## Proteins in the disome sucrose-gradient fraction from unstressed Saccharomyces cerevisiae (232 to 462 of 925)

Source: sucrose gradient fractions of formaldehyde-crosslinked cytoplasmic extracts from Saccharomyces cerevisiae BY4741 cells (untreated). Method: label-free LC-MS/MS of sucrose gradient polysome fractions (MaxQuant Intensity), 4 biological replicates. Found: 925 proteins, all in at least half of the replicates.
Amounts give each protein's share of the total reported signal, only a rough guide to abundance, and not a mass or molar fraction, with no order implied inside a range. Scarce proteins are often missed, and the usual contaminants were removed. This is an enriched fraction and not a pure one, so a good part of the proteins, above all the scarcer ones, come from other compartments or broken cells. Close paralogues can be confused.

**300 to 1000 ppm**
{"Gene": "AAT2", "Accession": "P23542", "Protein name": "Aspartate aminotransferase, cytoplasmic", "Usual location": "cytoplasm and peroxisome"}
{"Gene": "CCT2", "Accession": "P39076", "Protein name": "T-complex protein 1 subunit beta", "Usual location": "cytoplasm"}
{"Gene": "COP1", "Accession": "P53622", "Protein name": "Coatomer subunit alpha", "Usual location": "cytoplasm and Golgi"}
{"Gene": "GLN4", "Accession": "P13188", "Protein name": "Glutamine--tRNA ligase", "Usual location": ""}
{"Gene": "GPP1", "Accession": "P41277", "Protein name": "Glycerol-1-phosphate phosphohydrolase 1", "Usual location": "cytoplasm and nucleus"}
{"Gene": "HIS4", "Accession": "P00815", "Protein name": "Histidine biosynthesis trifunctional protein", "Usual location": ""}
{"Gene": "HTS1", "Accession": "P07263", "Protein name": "Histidine--tRNA ligase, mitochondrial", "Usual location": "cytoplasm and mitochondrion"}
{"Gene": "RNR4", "Accession": "P49723", "Protein name": "Ribonucleoside-diphosphate reductase small chain 2", "Usual location": "nucleus"}
{"Gene": "RPL36B", "Accession": "O14455", "Protein name": "Large ribosomal subunit protein eL36B", "Usual location": "cytoplasm"}
{"Gene": "SEC27", "Accession": "P41811", "Protein name": "Coatomer subunit beta'", "Usual location": "cytoplasm and Golgi"}
{"Gene": "SUB2", "Accession": "Q07478", "Protein name": "ATP-dependent RNA helicase SUB2", "Usual location": "nucleus"}
{"Gene": "TIF3", "Accession": "P34167", "Protein name": "Eukaryotic translation initiation factor 4B", "Usual location": ""}
{"Gene": "TRX2", "Accession": "P22803", "Protein name": "Thioredoxin-2", "Usual location": "cytoplasm and Golgi"}
{"Gene": "YDL124W", "Accession": "Q07551", "Protein name": "NADPH-dependent alpha-keto amide reductase", "Usual location": "cytoplasm and nucleus"}
{"Gene": "YPT1", "Accession": "P01123", "Protein name": "GTP-binding protein YPT1", "Usual location": "endoplasmic reticulum and Golgi"}

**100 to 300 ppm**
{"Symbol": "ABP1", "Accession": "P15891", "Description": "Actin-binding protein", "Usual location": "cytoplasm and cytoskeleton"}
{"Symbol": "ACS2", "Accession": "P52910", "Description": "Acetyl-coenzyme A synthetase 2", "Usual location": "cytoplasm and nucleus"}
{"Symbol": "ADE1", "Accession": "P27616", "Description": "Phosphoribosylaminoimidazole-succinocarboxamide synthase", "Usual location": ""}
{"Symbol": "ADE12", "Accession": "P80210", "Description": "Adenylosuccinate synthetase", "Usual location": "cytoplasm"}
{"Symbol": "ADE13", "Accession": "Q05911", "Description": "Adenylosuccinate lyase", "Usual location": ""}
{"Symbol": "ADE2", "Accession": "P21264", "Description": "Phosphoribosylaminoimidazole carboxylase", "Usual location": ""}
{"Symbol": "ADH3", "Accession": "P07246", "Description": "Alcohol dehydrogenase 3, mitochondrial", "Usual location": "mitochondrion"}
{"Symbol": "ADK1", "Accession": "P07170", "Description": "Adenylate kinase", "Usual location": "cytoplasm and cytosol"}
{"Symbol": "APE2", "Accession": "P32454", "Description": "Aminopeptidase 2, mitochondrial", "Usual location": "periplasm and cytoplasm"}
{"Symbol": "APT1", "Accession": "P49435", "Description": "Adenine phosphoribosyltransferase 1", "Usual location": "cytoplasm and nucleus"}
{"Symbol": "ARC1", "Accession": "P46672", "Description": "tRNA-aminoacylation cofactor ARC1", "Usual location": "cytoplasm"}
{"Symbol": "ARD1", "Accession": "P07347", "Description": "N-terminal acetyltransferase A complex catalytic subunit ARD1", "Usual location": "cytoplasm"}
{"Symbol": "ARF1", "Accession": "P11076", "Description": "ADP-ribosylation factor 1", "Usual location": "Golgi"}
{"Symbol": "ARO1", "Accession": "P08566", "Description": "Pentafunctional AROM polypeptide", "Usual location": "cytoplasm"}
{"Symbol": "ARO2", "Accession": "P28777", "Description": "Chorismate synthase ARO2", "Usual location": ""}
{"Symbol": "ARO4", "Accession": "P32449", "Description": "Phospho-2-dehydro-3-deoxyheptonate aldolase, tyrosine-inhibited", "Usual location": ""}
{"Symbol": "ARX1", "Accession": "Q03862", "Description": "Probable metalloprotease ARX1", "Usual location": "cytoplasm and nucleus"}
{"Symbol": "ASN2", "Accession": "P49090", "Description": "Asparagine synthetase [glutamine-hydrolyzing] 2", "Usual location": ""}
{"Symbol": "ASP1", "Accession": "P38986", "Description": "L-asparaginase 1", "Usual location": "cytoplasm"}
{"Symbol": "BAT1", "Accession": "P38891", "Description": "Branched-chain-amino-acid aminotransferase, mitochondrial", "Usual location": "mitochondrion"}
{"Symbol": "BMH2", "Accession": "P34730", "Description": "Protein BMH2", "Usual location": "cytoplasm and nucleus"}
{"Symbol": "CCT3", "Accession": "P39077", "Description": "T-complex protein 1 subunit gamma", "Usual location": "cytoplasm"}
{"Symbol": "CCT4", "Accession": "P39078", "Description": "T-complex protein 1 subunit delta", "Usual location": "cytoplasm"}
{"Symbol": "CCT6", "Accession": "P39079", "Description": "T-complex protein 1 subunit zeta", "Usual location": "cytoplasm"}
{"Symbol": "CDC39", "Accession": "P25655", "Description": "General negative regulator of transcription subunit 1", "Usual location": "cytoplasm and nucleus"}
{"Symbol": "CHC1", "Accession": "P22137", "Description": "Clathrin heavy chain", "Usual location": "cytoplasmic vesicle membrane and membrane"}
{"Symbol": "CIT1", "Accession": "P00890", "Description": "Citrate synthase, mitochondrial", "Usual location": "mitochondrion"}
{"Symbol": "CPA2", "Accession": "P03965", "Description": "Carbamoyl phosphate synthase arginine-specific large chain", "Usual location": "cytoplasm"}
{"Symbol": "CSI2", "Accession": "Q08054", "Description": "Chitin synthase 3 complex protein CSI2", "Usual location": ""}
{"Symbol": "DAK1", "Accession": "P54838", "Description": "Dihydroxyacetone kinase 1", "Usual location": ""}
{"Symbol": "DHH1", "Accession": "P39517", "Description": "ATP-dependent RNA helicase DHH1", "Usual location": "cytoplasm and p-body"}
{"Symbol": "DIS3", "Accession": "Q08162", "Description": "Exosome complex exonuclease DIS3", "Usual location": "cytoplasm and mitochondrion"}
{"Symbol": "DLD3", "Accession": "P39976", "Description": "D-2-hydroxyglutarate--pyruvate transhydrogenase DLD3", "Usual location": "cytoplasm"}
{"Symbol": "DOM34", "Accession": "P33309", "Description": "Protein DOM34", "Usual location": "cytoplasm"}
{"Symbol": "DUG1", "Accession": "P43616", "Description": "Cys-Gly metallodipeptidase DUG1", "Usual location": "cytoplasm and mitochondrion"}
{"Symbol": "DYS1", "Accession": "P38791", "Description": "Deoxyhypusine synthase", "Usual location": ""}
{"Symbol": "ECM33", "Accession": "P38248", "Description": "Cell wall protein ECM33", "Usual location": "cell membrane and secreted"}
{"Symbol": "EGD1", "Accession": "Q02642", "Description": "Nascent polypeptide-associated complex subunit beta-1", "Usual location": "cytoplasm and nucleus"}
{"Symbol": "ERG20", "Accession": "P08524", "Description": "Farnesyl pyrophosphate synthase", "Usual location": ""}
{"Symbol": "ERG6", "Accession": "P25087", "Description": "Sterol 24-C-methyltransferase ERG6", "Usual location": "microsome and mitochondrion"}
{"Symbol": "FRS1", "Accession": "P15624", "Description": "Phenylalanine--tRNA ligase beta subunit", "Usual location": "cytoplasm"}
{"Symbol": "FRS2", "Accession": "P15625", "Description": "Phenylalanine--tRNA ligase alpha subunit", "Usual location": "cytoplasm"}
{"Symbol": "FUR1", "Accession": "P18562", "Description": "Uracil phosphoribosyltransferase", "Usual location": ""}
{"Symbol": "GDI1", "Accession": "P39958", "Description": "Rab GDP-dissociation inhibitor", "Usual location": "cytoplasm"}
{"Symbol": "GFA1", "Accession": "P14742", "Description": "Glutamine--fructose-6-phosphate aminotransferase [isomerizing]", "Usual location": ""}
{"Symbol": "GFD2", "Accession": "P25370", "Description": "Good for full DBP5 activity protein 2", "Usual location": ""}
{"Symbol": "GLK1", "Accession": "P17709", "Description": "Glucokinase-1", "Usual location": ""}
{"Symbol": "GLT1", "Accession": "Q12680", "Description": "Glutamate synthase [NADH]", "Usual location": ""}
{"Symbol": "GLY1", "Accession": "P37303", "Description": "Low specificity L-threonine aldolase", "Usual location": ""}
{"Symbol": "GPD1", "Accession": "Q00055", "Description": "Glycerol-3-phosphate dehydrogenase [NAD(+)] 1", "Usual location": "cytoplasm and peroxisome"}
{"Symbol": "GSP1", "Accession": "P32835", "Description": "GTP-binding nuclear protein GSP1/CNR1", "Usual location": "nucleus"}
{"Symbol": "HAS1", "Accession": "Q03532", "Description": "ATP-dependent RNA helicase HAS1", "Usual location": "nucleus and nucleolus"}
{"Symbol": "HEK2", "Accession": "P38199", "Description": "Heterogeneous nuclear rnp K-like protein 2", "Usual location": "cytoplasm and p-body"}
{"Symbol": "HOM2", "Accession": "P13663", "Description": "Aspartate-semialdehyde dehydrogenase", "Usual location": "cytoplasm and cytosol"}
{"Symbol": "HRI1", "Accession": "Q05905", "Description": "Protein HRI1", "Usual location": "cytoplasm and nucleus"}
{"Symbol": "HSP104", "Accession": "P31539", "Description": "Heat shock protein 104", "Usual location": "cytoplasm and nucleus"}
{"Symbol": "HTB2/HTB1", "Accession": "P02294", "Description": "Histone H2B.2", "Usual location": "nucleus and chromosome"}
{"Symbol": "HXK1", "Accession": "P04806", "Description": "Hexokinase-1", "Usual location": ""}
{"Symbol": "IDH2", "Accession": "P28241", "Description": "Isocitrate dehydrogenase [NAD] subunit 2, mitochondrial", "Usual location": "mitochondrion"}
{"Symbol": "IDI1", "Accession": "P15496", "Description": "Isopentenyl-diphosphate delta-isomerase", "Usual location": "cytoplasm"}
{"Symbol": "IDP1", "Accession": "P21954", "Description": "Isocitrate dehydrogenase [NADP], mitochondrial", "Usual location": "mitochondrion"}
{"Symbol": "ILV1", "Accession": "P00927", "Description": "Threonine dehydratase, mitochondrial", "Usual location": "mitochondrion"}
{"Symbol": "ILV2", "Accession": "P07342", "Description": "Acetolactate synthase catalytic subunit, mitochondrial", "Usual location": "mitochondrion"}
{"Symbol": "ILV3", "Accession": "P39522", "Description": "Dihydroxy-acid dehydratase, mitochondrial", "Usual location": "mitochondrion"}
{"Symbol": "IMD2", "Accession": "P38697", "Description": "Inosine-5'-monophosphate dehydrogenase 2", "Usual location": "cytoplasm"}
{"Symbol": "KAR2", "Accession": "P16474", "Description": "Endoplasmic reticulum chaperone BiP", "Usual location": "endoplasmic reticulum"}
{"Symbol": "KGD1", "Accession": "P20967", "Description": "2-oxoglutarate dehydrogenase, mitochondrial", "Usual location": "mitochondrion"}
{"Symbol": "KGD2", "Accession": "P19262", "Description": "Dihydrolipoyllysine-residue succinyltransferase component of 2-oxoglutarate dehydrogenase complex, mitochondrial", "Usual location": "mitochondrion"}
{"Symbol": "KRE2", "Accession": "P27809", "Description": "Glycolipid 2-alpha-mannosyltransferase", "Usual location": "Golgi"}
{"Symbol": "KRE33", "Accession": "P53914", "Description": "RNA cytidine acetyltransferase", "Usual location": "nucleus and nucleolus"}
{"Symbol": "KTR1", "Accession": "P27810", "Description": "Alpha-1,2 mannosyltransferase KTR1", "Usual location": "Golgi"}
{"Symbol": "LEU1", "Accession": "P07264", "Description": "3-isopropylmalate dehydratase", "Usual location": ""}
{"Symbol": "LIA1", "Accession": "P47120", "Description": "Deoxyhypusine hydroxylase", "Usual location": "cytoplasm and nucleus"}
{"Symbol": "MAE1", "Accession": "P36013", "Description": "NAD-dependent malic enzyme, mitochondrial", "Usual location": "mitochondrion"}
{"Symbol": "MNN5", "Accession": "P46982", "Description": "Alpha-1,2-mannosyltransferase MNN5", "Usual location": "Golgi"}
{"Symbol": "MRT4", "Accession": "P33201", "Description": "Ribosome assembly factor MRT4", "Usual location": "nucleus and nucleolus"}
{"Symbol": "MVD1", "Accession": "P32377", "Description": "Diphosphomevalonate decarboxylase", "Usual location": ""}
{"Symbol": "NCL1", "Accession": "P38205", "Description": "Multisite-specific tRNA:(cytosine-C(5))-methyltransferase", "Usual location": "nucleus and nucleolus"}
{"Symbol": "NMD3", "Accession": "P38861", "Description": "60S ribosomal export protein NMD3", "Usual location": "cytoplasm and nucleus"}
{"Symbol": "NOG1", "Accession": "Q02892", "Description": "Nucleolar GTP-binding protein 1", "Usual location": "nucleus and nucleolus"}
{"Symbol": "NOT3", "Accession": "P06102", "Description": "General negative regulator of transcription subunit 3", "Usual location": "cytoplasm and nucleus"}
{"Symbol": "NPL3", "Accession": "Q01560", "Description": "Serine/arginine (SR)-type shuttling mRNA binding protein NPL3", "Usual location": "cytoplasm and nucleus"}
{"Symbol": "NPT1", "Accession": "P39683", "Description": "Nicotinate phosphoribosyltransferase", "Usual location": "cytoplasm and nucleus"}
{"Symbol": "NTF2", "Accession": "P33331", "Description": "Nuclear transport factor 2", "Usual location": "cytoplasm"}
{"Symbol": "NUG1", "Accession": "P40010", "Description": "Nuclear GTP-binding protein NUG1", "Usual location": "nucleus"}
{"Symbol": "OYE2", "Accession": "Q03558", "Description": "NADPH dehydrogenase 2", "Usual location": "cytoplasm and nucleus"}
{"Symbol": "PAT1", "Accession": "P25644", "Description": "Deadenylation-dependent mRNA-decapping factor PAT1", "Usual location": "cytoplasm and nucleus"}
{"Symbol": "PDI1", "Accession": "P17967", "Description": "Protein disulfide-isomerase", "Usual location": "endoplasmic reticulum"}
{"Symbol": "PEP4", "Accession": "P07267", "Description": "Saccharopepsin", "Usual location": "vacuole"}
{"Symbol": "PFY1", "Accession": "P07274", "Description": "Profilin", "Usual location": "cytoplasm and cytoskeleton"}
{"Symbol": "PIL1", "Accession": "P53252", "Description": "Sphingolipid long chain base-responsive protein PIL1", "Usual location": "lipid droplet"}
{"Symbol": "PMR1", "Accession": "P13586", "Description": "Calcium-transporting ATPase 1", "Usual location": "Golgi"}
{"Symbol": "PNC1", "Accession": "P53184", "Description": "Nicotinamidase", "Usual location": "cytoplasm and nucleus"}
{"Symbol": "POR1", "Accession": "P04840", "Description": "Non-selective voltage-gated ion channel 1", "Usual location": "mitochondrion"}
{"Symbol": "PRE2", "Accession": "P30656", "Description": "Proteasome subunit beta type-5", "Usual location": "cytoplasm and nucleus"}
{"Symbol": "PRE5", "Accession": "P40302", "Description": "Proteasome subunit alpha type-6", "Usual location": "cytoplasm and nucleus"}
{"Symbol": "PRE6", "Accession": "P40303", "Description": "Proteasome subunit alpha type-4", "Usual location": "cytoplasm and nucleus"}
{"Symbol": "PRE8", "Accession": "P23639", "Description": "Proteasome subunit alpha type-2", "Usual location": "cytoplasm and nucleus"}
{"Symbol": "PRE9", "Accession": "P23638", "Description": "Proteasome subunit alpha type-3", "Usual location": "cytoplasm and nucleus"}
{"Symbol": "PRO2", "Accession": "P54885", "Description": "Gamma-glutamyl phosphate reductase", "Usual location": ""}
{"Symbol": "RNA1", "Accession": "P11745", "Description": "Ran GTPase-activating protein 1", "Usual location": "cytoplasm"}
{"Symbol": "RNQ1", "Accession": "P25367", "Description": "[PIN+] prion protein RNQ1", "Usual location": "cytoplasm and nucleus"}
{"Symbol": "RNR1", "Accession": "P21524", "Description": "Ribonucleoside-diphosphate reductase large chain 1", "Usual location": "cytoplasm"}
{"Symbol": "RNR2", "Accession": "P09938", "Description": "Ribonucleoside-diphosphate reductase small chain 1", "Usual location": "nucleus"}
{"Symbol": "RPA135", "Accession": "P22138", "Description": "DNA-directed RNA polymerase I subunit RPA135", "Usual location": "nucleus and nucleolus"}
{"Symbol": "RPC40", "Accession": "P07703", "Description": "DNA-directed RNA polymerases I and III subunit RPAC1", "Usual location": "nucleus and nucleolus"}
{"Symbol": "RPL14A", "Accession": "P36105", "Description": "Large ribosomal subunit protein eL14A", "Usual location": "cytoplasm"}
{"Symbol": "RPL17A", "Accession": "P05740", "Description": "Large ribosomal subunit protein uL22A", "Usual location": "cytoplasm"}
{"Symbol": "RPL17B", "Accession": "P46990", "Description": "Large ribosomal subunit protein uL22B", "Usual location": "cytoplasm"}
{"Symbol": "RPL22B", "Accession": "P56628", "Description": "Large ribosomal subunit protein eL22B", "Usual location": "cytoplasm"}
{"Symbol": "RPL37A", "Accession": "P49166", "Description": "Large ribosomal subunit protein eL37A", "Usual location": "cytoplasm"}
{"Symbol": "RPL42B/RPL42A", "Accession": "P0CX28", "Description": "Large ribosomal subunit protein eL42B", "Usual location": "cytoplasm"}
{"Symbol": "RPL7B", "Accession": "Q12213", "Description": "Large ribosomal subunit protein uL30B", "Usual location": "cytoplasm"}
{"Symbol": "RPN1", "Accession": "P38764", "Description": "26S proteasome regulatory subunit RPN1", "Usual location": ""}
{"Symbol": "RPN2", "Accession": "P32565", "Description": "26S proteasome regulatory subunit RPN2", "Usual location": ""}
{"Symbol": "RPO21", "Accession": "P04050", "Description": "DNA-directed RNA polymerase II subunit RPB1", "Usual location": "nucleus"}
{"Symbol": "RPS21A", "Accession": "P0C0V8", "Description": "Small ribosomal subunit protein eS21A", "Usual location": "cytoplasm"}
{"Symbol": "RPS21B", "Accession": "Q3E754", "Description": "Small ribosomal subunit protein eS21B", "Usual location": "cytoplasm"}
{"Symbol": "RPS29B", "Accession": "P41058", "Description": "Small ribosomal subunit protein uS14B", "Usual location": "cytoplasm"}
{"Symbol": "RPT1", "Accession": "P33299", "Description": "26S proteasome regulatory subunit 7 homolog", "Usual location": "cytoplasm and nucleus"}
{"Symbol": "RRB1", "Accession": "Q04225", "Description": "Ribosome assembly protein RRB1", "Usual location": "nucleus"}
{"Symbol": "RRP5", "Accession": "Q05022", "Description": "rRNA biogenesis protein RRP5", "Usual location": "nucleus and nucleolus"}
{"Symbol": "RTN1", "Accession": "Q04947", "Description": "Reticulon-like protein 1", "Usual location": "endoplasmic reticulum"}
{"Symbol": "RVB1", "Accession": "Q03940", "Description": "RuvB-like protein 1", "Usual location": "nucleus"}
{"Symbol": "RVB2", "Accession": "Q12464", "Description": "RuvB-like protein 2", "Usual location": "nucleus and nucleoplasm"}
{"Symbol": "SAC6", "Accession": "P32599", "Description": "Fimbrin", "Usual location": ""}
{"Symbol": "SAM2", "Accession": "P19358", "Description": "S-adenosylmethionine synthase 2", "Usual location": ""}
{"Symbol": "SAM4", "Accession": "Q08985", "Description": "Homocysteine S-methyltransferase 2", "Usual location": "cytoplasm and nucleus"}
{"Symbol": "SBA1", "Accession": "P28707", "Description": "Co-chaperone protein SBA1", "Usual location": ""}
{"Symbol": "SCL1", "Accession": "P21243", "Description": "Proteasome subunit alpha type-1", "Usual location": "cytoplasm and nucleus"}
{"Symbol": "SEC14", "Accession": "P24280", "Description": "SEC14 cytosolic factor", "Usual location": "Golgi and cytoplasm"}
{"Symbol": "SEC23", "Accession": "P15303", "Description": "Protein transport protein SEC23", "Usual location": "cytoplasmic vesicle and copii-coated vesicle membrane"}
{"Symbol": "SEC26", "Accession": "P41810", "Description": "Coatomer subunit beta", "Usual location": "cytoplasm and Golgi"}
{"Symbol": "SER1", "Accession": "P33330", "Description": "Phosphoserine aminotransferase", "Usual location": ""}
{"Symbol": "SHB17", "Accession": "P36136", "Description": "Sedoheptulose 1,7-bisphosphatase", "Usual location": "cytoplasm and nucleus"}
{"Symbol": "SIS1", "Accession": "P25294", "Description": "Protein SIS1", "Usual location": "cytoplasm and nucleus"}
{"Symbol": "SKI3", "Accession": "P17883", "Description": "Superkiller protein 3", "Usual location": "cytoplasm and nucleus"}
{"Symbol": "SMT3", "Accession": "Q12306", "Description": "Ubiquitin-like protein SMT3", "Usual location": ""}
{"Symbol": "SOL3", "Accession": "P38858", "Description": "6-phosphogluconolactonase 3", "Usual location": "cytoplasm and nucleus"}
{"Symbol": "SPE3", "Accession": "Q12074", "Description": "Spermidine synthase SPE3", "Usual location": ""}
{"Symbol": "STI1", "Accession": "P15705", "Description": "Heat shock protein STI1", "Usual location": "cytoplasm"}
{"Symbol": "SUP35", "Accession": "P05453", "Description": "Eukaryotic peptide chain release factor GTP-binding subunit", "Usual location": "cytoplasm"}
{"Symbol": "TCP1", "Accession": "P12612", "Description": "T-complex protein 1 subunit alpha", "Usual location": "cytoplasm"}
{"Symbol": "TDH1", "Accession": "P00360", "Description": "Glyceraldehyde-3-phosphate dehydrogenase 1", "Usual location": "cytoplasm"}
{"Symbol": "THR1", "Accession": "P17423", "Description": "Homoserine kinase", "Usual location": ""}
{"Symbol": "TIF11", "Accession": "P38912", "Description": "Eukaryotic translation initiation factor 1A", "Usual location": ""}
{"Symbol": "TIF6", "Accession": "Q12522", "Description": "Eukaryotic translation initiation factor 6", "Usual location": "cytoplasm and nucleus"}
{"Symbol": "TMA46", "Accession": "Q12000", "Description": "Translation machinery-associated protein 46", "Usual location": "cytoplasm"}
{"Symbol": "TPS1", "Accession": "Q00764", "Description": "Alpha,alpha-trehalose-phosphate synthase [UDP-forming] 56 kDa subunit", "Usual location": "cytoplasm"}
{"Symbol": "TPS2", "Accession": "P31688", "Description": "Trehalose-phosphatase", "Usual location": "cytoplasm"}
{"Symbol": "TRP5", "Accession": "P00931", "Description": "Tryptophan synthase", "Usual location": ""}
{"Symbol": "TUB2", "Accession": "P02557", "Description": "Tubulin beta chain", "Usual location": "cytoplasm and cytoskeleton"}
{"Symbol": "TUF1", "Accession": "P02992", "Description": "Elongation factor Tu, mitochondrial", "Usual location": "mitochondrion"}
{"Symbol": "UBA1", "Accession": "P22515", "Description": "Ubiquitin-activating enzyme E1 1", "Usual location": "cytoplasm and nucleus"}
{"Symbol": "URA5", "Accession": "P13298", "Description": "Orotate phosphoribosyltransferase 1", "Usual location": ""}
{"Symbol": "VMA5", "Accession": "P31412", "Description": "V-type proton ATPase subunit C", "Usual location": "vacuole"}
{"Symbol": "VMA6", "Accession": "P32366", "Description": "V-type proton ATPase subunit d", "Usual location": "vacuole"}
{"Symbol": "VPH1", "Accession": "P32563", "Description": "V-type proton ATPase subunit a, vacuolar isoform", "Usual location": "vacuole"}
{"Symbol": "WTM1", "Accession": "Q12363", "Description": "Transcriptional modulator WTM1", "Usual location": "cytoplasm and nucleus"}
{"Symbol": "YDJ1", "Accession": "P25491", "Description": "Mitochondrial protein import protein MAS5", "Usual location": "cytoplasm and perinuclear region"}
{"Symbol": "YHB1", "Accession": "P39676", "Description": "Flavohemoprotein", "Usual location": "cytoplasm"}
{"Symbol": "YLR179C", "Accession": "Q06252", "Description": "Uncharacterized protein YLR179C", "Usual location": ""}
{"Symbol": "YMR099C", "Accession": "Q03161", "Description": "Glucose-6-phosphate 1-epimerase", "Usual location": ""}
{"Symbol": "YMR178W", "Accession": "Q03219", "Description": "Uncharacterized protein YMR178W", "Usual location": ""}
{"Symbol": "YMR226C", "Accession": "Q05016", "Description": "NADP-dependent 3-hydroxy acid dehydrogenase", "Usual location": "cytoplasm and nucleus"}
{"Symbol": "YNL134C", "Accession": "P53912", "Description": "Uncharacterized protein YNL134C", "Usual location": ""}
{"Symbol": "YPR1", "Accession": "Q12458", "Description": "Aldehyde reductase YPR1", "Usual location": "cytoplasm"}
{"Symbol": "ZWF1", "Accession": "P11412", "Description": "Glucose-6-phosphate 1-dehydrogenase", "Usual location": ""}

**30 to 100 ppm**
{"Gene name": "AIP1", "Protein id": "P46680", "Protein name": "Actin-interacting protein 1", "Usual location": "cytoplasm and cytoskeleton"}
{"Gene name": "AKR1", "Protein id": "P39010", "Protein name": "Palmitoyltransferase AKR1", "Usual location": "early endosome membrane and Golgi"}
{"Gene name": "ALD4", "Protein id": "P46367", "Protein name": "Potassium-activated aldehyde dehydrogenase, mitochondrial", "Usual location": "mitochondrion"}
{"Gene name": "ARA1", "Protein id": "P38115", "Protein name": "D-arabinose dehydrogenase [NAD(P)+] heavy chain", "Usual location": "cytoplasm"}
{"Gene name": "ARG1", "Protein id": "P22768", "Protein name": "Argininosuccinate synthase", "Usual location": "cytoplasm"}
{"Gene name": "ARP3", "Protein id": "P47117", "Protein name": "Actin-related protein 3", "Usual location": "cytoplasm and cytoskeleton"}
{"Gene name": "CCT5", "Protein id": "P40413", "Protein name": "T-complex protein 1 subunit epsilon", "Usual location": "cytoplasm"}
{"Gene name": "CPR6", "Protein id": "P53691", "Protein name": "Peptidyl-prolyl cis-trans isomerase CPR6", "Usual location": "cytoplasm"}
{"Gene name": "DPM1", "Protein id": "P14020", "Protein name": "Dolichol-phosphate mannosyltransferase", "Usual location": "endoplasmic reticulum"}
{"Gene name": "EMP70", "Protein id": "P32802", "Protein name": "Transmembrane 9 superfamily member 1", "Usual location": "endosome membrane and vacuole"}
{"Gene name": "EXG1", "Protein id": "P23776", "Protein name": "Glucan 1,3-beta-glucosidase I/II", "Usual location": "secreted and cell wall"}
{"Gene name": "FRD1", "Protein id": "P32614", "Protein name": "Fumarate reductase 1", "Usual location": "cytoplasm"}
{"Gene name": "GCN20", "Protein id": "P43535", "Protein name": "Protein GCN20", "Usual location": ""}
{"Gene name": "GRE3", "Protein id": "P38715", "Protein name": "NADPH-dependent aldose reductase GRE3", "Usual location": "cytoplasm and nucleus"}
{"Gene name": "HCH1", "Protein id": "P53834", "Protein name": "Hsp90 co-chaperone HCH1", "Usual location": "cytoplasm and nucleus"}
{"Gene name": "HHF1", "Protein id": "P02309", "Protein name": "Histone H4", "Usual location": "nucleus and chromosome"}
{"Gene name": "HIS1", "Protein id": "P00498", "Protein name": "ATP phosphoribosyltransferase", "Usual location": "cytoplasm"}
{"Gene name": "HIS7", "Protein id": "P33734", "Protein name": "Imidazole glycerol phosphate synthase hisHF", "Usual location": ""}
{"Gene name": "IDH1", "Protein id": "P28834", "Protein name": "Isocitrate dehydrogenase [NAD] subunit 1, mitochondrial", "Usual location": "mitochondrion"}
{"Gene name": "LEU4", "Protein id": "P06208", "Protein name": "2-isopropylmalate synthase", "Usual location": "cytoplasm and mitochondrion"}
{"Gene name": "MTC1", "Protein id": "P47018", "Protein name": "Maintenance of telomere capping protein 1", "Usual location": "cytoplasm and cytoplasmic vesicle"}
{"Gene name": "PAA1", "Protein id": "Q12447", "Protein name": "Polyamine N-acetyltransferase 1", "Usual location": "cytoplasm"}
{"Gene name": "PBP1", "Protein id": "P53297", "Protein name": "PAB1-binding protein 1", "Usual location": "cytoplasm and nucleus"}
{"Gene name": "PBP2", "Protein id": "P38151", "Protein name": "PAB1-binding protein 2", "Usual location": "nucleus"}
{"Gene name": "PBP4", "Protein id": "Q07362", "Protein name": "Protein PBP4", "Usual location": "cytoplasm and nucleus"}
{"Gene name": "PDX1", "Protein id": "P16451", "Protein name": "Pyruvate dehydrogenase complex protein X component, mitochondrial", "Usual location": "mitochondrion"}
{"Gene name": "POL30", "Protein id": "P15873", "Protein name": "Proliferating cell nuclear antigen", "Usual location": "nucleus"}
{"Gene name": "PRE10", "Protein id": "P21242", "Protein name": "Probable proteasome subunit alpha type-7", "Usual location": "cytoplasm and nucleus"}
{"Gene name": "PRE3", "Protein id": "P38624", "Protein name": "Proteasome subunit beta type-1", "Usual location": "cytoplasm and nucleus"}
{"Gene name": "PRO3", "Protein id": "P32263", "Protein name": "Pyrroline-5-carboxylate reductase", "Usual location": ""}
{"Gene name": "PYP1", "Protein id": "P53981", "Protein name": "Polyol phosphate phosphatase PYP1", "Usual location": "cytoplasm and nucleus"}
{"Gene name": "RIB4", "Protein id": "P50861", "Protein name": "6,7-dimethyl-8-ribityllumazine synthase", "Usual location": "mitochondrion"}
{"Gene name": "RPN10", "Protein id": "P38886", "Protein name": "26S proteasome regulatory subunit RPN10", "Usual location": ""}
{"Gene name": "RPN3", "Protein id": "P40016", "Protein name": "26S proteasome regulatory subunit RPN3", "Usual location": ""}
{"Gene name": "RPT2", "Protein id": "P40327", "Protein name": "26S proteasome regulatory subunit 4 homolog", "Usual location": "cytoplasm and nucleus"}
{"Gene name": "RPT6", "Protein id": "Q01939", "Protein name": "26S proteasome regulatory subunit 8 homolog", "Usual location": "cytoplasm and nucleus"}
{"Gene name": "SAC1", "Protein id": "P32368", "Protein name": "Phosphatidylinositol-3-phosphatase SAC1", "Usual location": "endoplasmic reticulum and Golgi"}
{"Gene name": "SGT2", "Protein id": "Q12118", "Protein name": "Small glutamine-rich tetratricopeptide repeat-containing protein 2", "Usual location": "cytoplasm"}
{"Gene name": "SKI2", "Protein id": "P35207", "Protein name": "Antiviral helicase SKI2", "Usual location": "cytoplasm"}
{"Gene name": "SUI1", "Protein id": "P32911", "Protein name": "Eukaryotic translation initiation factor eIF-1", "Usual location": ""}
{"Gene name": "URA7", "Protein id": "P28274", "Protein name": "CTP synthase 1", "Usual location": ""}
{"Gene name": "VMA13", "Protein id": "P41807", "Protein name": "V-type proton ATPase subunit H", "Usual location": "vacuole"}
{"Gene name": "WRS1", "Protein id": "Q12109", "Protein name": "Tryptophan--tRNA ligase, cytoplasmic", "Usual location": "cytoplasm"}
{"Gene name": "YEL025C", "Protein id": "P39991", "Protein name": "Uncharacterized protein YEL025C", "Usual location": "membrane"}
{"Gene name": "YER156C", "Protein id": "P40093", "Protein name": "MYG1 protein YER156C", "Usual location": ""}
{"Gene name": "YNK1", "Protein id": "P36010", "Protein name": "Nucleoside diphosphate kinase", "Usual location": "cytoplasm and mitochondrion"}
{"Gene name": "YNL247W", "Protein id": "P53852", "Protein name": "Cysteine--tRNA ligase", "Usual location": ""}
{"Gene name": "YPT31/YPT32", "Protein id": "P38555", "Protein name": "GTP-binding protein YPT31/YPT8", "Usual location": "Golgi"}